Homo sapiens UPF0556 protein C19orf10 (C19orf10)

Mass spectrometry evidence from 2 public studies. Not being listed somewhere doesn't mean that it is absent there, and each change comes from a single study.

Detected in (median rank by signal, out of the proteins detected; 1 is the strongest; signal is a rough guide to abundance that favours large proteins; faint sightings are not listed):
  saliva; rank 690 of 1000 (1 study)
  infrarenal aorta; rank 1100 of 2300 (1 study)
  mural thrombus; rank 1000 of 1700 (1 study)